Bordetella pertussis BP3425 – Carbonic anhydrase [Q7VTT5]

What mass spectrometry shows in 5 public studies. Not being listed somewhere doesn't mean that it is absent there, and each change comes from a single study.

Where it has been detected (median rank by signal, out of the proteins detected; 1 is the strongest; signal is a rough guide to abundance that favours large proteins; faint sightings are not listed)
- cultured cells	rank 180 of 1500 (4 studies, 57 to 250)

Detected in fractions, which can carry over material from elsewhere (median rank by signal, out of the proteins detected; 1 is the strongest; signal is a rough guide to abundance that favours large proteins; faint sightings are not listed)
- cultured cells, culture medium	rank 120 of 710 (1 study)

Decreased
- Bordetella pertussis Tohama I cultured in Steiner-Scholte medium | hfq deletion vs wild type, both in iron-depleted medium | 1.6x (n=4)
- Bordetella pertussis Tohama I cultured in Steiner-Scholte medium | iron-depleted vs iron-replete medium, wild type | 2.6x (n=4)
- Bordetella pertussis Tohama I cultured in Steiner-Scholte medium | iron-depleted vs iron-replete medium, hfq mutant | 3.1x (n=4)
- Bordetella pertussis Tohama I cells from batch bioreactor cultures in chemically defined Stainer-Scholte-derived medium | 18 h 45 min vs 12 h of batch culture | 1.5x (n=3)